**PE P-16:0_16:1**

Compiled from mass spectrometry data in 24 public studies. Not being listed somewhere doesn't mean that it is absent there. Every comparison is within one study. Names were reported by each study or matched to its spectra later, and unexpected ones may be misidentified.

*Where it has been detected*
ear skin (Mus musculus) [2 studies]
basal ganglia (Mus musculus) [2 studies]
cerebellum (Mus musculus) [2 studies]
cerebral cortex (Mus musculus) [2 studies]
hippocampus (Mus musculus) [2 studies]
hypothalamus (Mus musculus) [2 studies]
medulla (Mus musculus) [2 studies]
midbrain (Mus musculus) [2 studies]
olfactory bulb (Mus musculus) [2 studies]
pons (Mus musculus) [2 studies]
thalamus (Mus musculus) [2 studies]
liver (Mus musculus) [2 studies]
right ventricle (Ovis aries) [2 studies]
HEK293 cells (Homo sapiens) [1 study]
dedifferentiated liposarcoma cells (Homo sapiens) [1 study]
subcutaneous adipose tissue (Homo sapiens) [1 study]
visceral adipose tissue (Homo sapiens) [1 study]
superior frontal grey matter (Homo sapiens) [1 study]
superior frontal white matter (Homo sapiens) [1 study]
superior parietal grey matter (Homo sapiens) [1 study]
superior parietal white matter (Homo sapiens) [1 study]
HCT116 spheroids (Homo sapiens) [1 study]
HT-29 spheroids (Homo sapiens) [1 study]
U2OS cells (Homo sapiens) [1 study]
MCF-7 cells (Homo sapiens) [1 study]
T-47D cells (Homo sapiens) [1 study]
A549 cells (Homo sapiens) [1 study]
MIA PaCa-2 cells (Homo sapiens) [1 study]
adipocyte spheroids (Homo sapiens) [1 study]
C2C12 cells (Mus musculus) [1 study]
brown adipose tissue (Mus musculus) [1 study]
eye (Mus musculus) [1 study]
white adipose tissue (Mus musculus) [1 study]
bone marrow-derived macrophages (Mus musculus) [1 study]
embryonic fibroblasts (Mus musculus) [1 study]
lung (Mus musculus) [1 study]
CD8+ T cells (Mus musculus) [1 study]
mPDAC1 cells (Mus musculus) [1 study]
pancreatic cancer cells (Mus musculus) [1 study]
brain (Mus musculus) [1 study]
spleen (Myotis lucifugus) [1 study]
spleen (Myotis lucifugus with Pseudogymnoascus destructans) [1 study]
white adipose tissue (Myotis lucifugus) [1 study]

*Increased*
TLR2 ligand (48 h) vs untreated [bone marrow-derived macrophages from male C57BL/6J mice]: 4.4× (n=4)
TLR7 ligand (48 h) vs untreated [bone marrow-derived macrophages from male C57BL/6J mice]: 16× (n=4)
TLR9 ligand (48 h) vs untreated [bone marrow-derived macrophages from male C57BL/6J mice]: 15× (n=4)
TLR7 ligand (48 h) vs no ligand, both preloaded with acetylated LDL [bone marrow-derived macrophages from male C57BL/6J mice]: 1.6× (n=4)
TLR2 ligand (24 h) vs untreated [bone marrow-derived macrophages differentiated in culture from C57BL/6J mice]: 1.9× (n=4)
TLR7 ligand (24 h) vs untreated [bone marrow-derived macrophages differentiated in culture from C57BL/6J mice]: 2.6× (n=4)
TLR9 ligand (24 h) vs untreated [bone marrow-derived macrophages differentiated in culture from C57BL/6J mice]: 2.1× (n=4)
TLR2 ligand (48 h) vs untreated [bone marrow-derived macrophages differentiated in culture from C57BL/6J mice]: 5.4× (n=4); this study has 2 more such comparisons
TLR2 ligand (48 h) vs untreated, wild type [bone marrow-derived macrophages from C57BL/6J mice]: 5.2× (n=4)
TLR2 ligand (48 h) vs untreated, TRIF knockout [bone marrow-derived macrophages from C57BL/6J mice]: 4.7× (n=4)
TLR3 ligand (48 h) vs untreated, TRIF knockout [bone marrow-derived macrophages from C57BL/6J mice]: 1.8× (n=4)
TLR4 ligand (48 h) vs untreated, TRIF knockout [bone marrow-derived macrophages from C57BL/6J mice]: 4.2× (n=3)
TLR2 ligand (48 h) vs untreated [bone marrow-derived macrophages from C57BL/6J mice]: 4.3× (n=4)
TLR4 ligand (48 h) vs untreated [bone marrow-derived macrophages from C57BL/6J mice]: 1.5× (n=4)
TLR7 ligand (48 h) vs untreated [bone marrow-derived macrophages from C57BL/6J mice]: 7.7× (n=4)
TLR9 ligand (48 h) vs untreated [bone marrow-derived macrophages from C57BL/6J mice]: 6.3× (n=4)
TLR4 ligand vs untreated [bone marrow-derived macrophages from C57BL/6J mice, wild-type]: 3.8× (n=4)
interferon-gamma vs untreated, in IFNAR knockout cells [bone marrow-derived macrophages from C57BL/6J mice, IFNAR knockout]: 1.7× (n=4)
TLR4 ligand vs untreated, in IFNAR knockout cells [bone marrow-derived macrophages from C57BL/6J mice, IFNAR knockout]: 3.8× (n=4)
Fads2 knockout vs wild type [brown adipose tissue of 8-10 week old male C57BL/6J mice]: 2× (n=3)
phosphoethanolamine (1 day) vs control medium [activated OT-I CD8+ T cells from mice expanded in culture]: 8.9× (n=5)
phosphoethanolamine (3 days) vs control medium [activated OT-I CD8+ T cells from mice expanded in culture]: 8.7× (n=5)
phosphoethanolamine (5 days) vs control medium [activated OT-I CD8+ T cells from mice expanded in culture]: 10× (n=5)
acute 5% CCl4 vs olive oil control [liver of adult male mice]: 1.7× (n=6)
palbociclib (200 nM, 7 days) vs DMSO [human MCF-7 breast cancer cells]: 1.6× (n=4)
lipid-depleted vs lipid-replete serum, in RPMI [KrasG12D; Trp53-null mouse pancreatic ductal adenocarcinoma cells (mPDAC1) cultured in RPMI-1640]: 4.9× (n=3)
lipid-depleted vs lipid-replete serum, in TIFM [KrasG12D; Trp53-null mouse pancreatic ductal adenocarcinoma cells (mPDAC1) cultured in TIFM]: 4.3× (n=3)

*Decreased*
acetylated LDL preload vs untreated [bone marrow-derived macrophages from male C57BL/6J mice]: 1.7× (n=4)
TLR3 ligand (48 h) vs untreated [bone marrow-derived macrophages from male C57BL/6J mice]: 1.6× (n=4)
TLR3 ligand (24 h) vs untreated [bone marrow-derived macrophages differentiated in culture from C57BL/6J mice]: 1.5× (n=4)
TLR3 ligand (48 h) vs untreated [bone marrow-derived macrophages differentiated in culture from C57BL/6J mice]: 2.3× (n=4)
TLR3 ligand (48 h) vs untreated, wild type [bone marrow-derived macrophages from C57BL/6J mice]: 2.4× (n=3)
TLR3 ligand (48 h) vs untreated [bone marrow-derived macrophages from C57BL/6J mice]: 1.8× (n=4)
TLR3 ligand vs untreated [bone marrow-derived macrophages from C57BL/6J mice, wild-type]: 2.1× (n=4)
Spade vs wild type at 10 weeks [ear skin of mice at 10 weeks of age]: 2.5× (n=3)
giredestrant (7 days) vs DMSO [human MCF-7 breast cancer cells]: 1.7× (n=4)
giredestrant (14 days) vs DMSO [human MCF-7 breast cancer cells]: 1.5× (n=4)

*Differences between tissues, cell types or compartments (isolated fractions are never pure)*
visceral vs subcutaneous adipose tissue, obese [Homo sapiens]: 1.9× higher (n=6)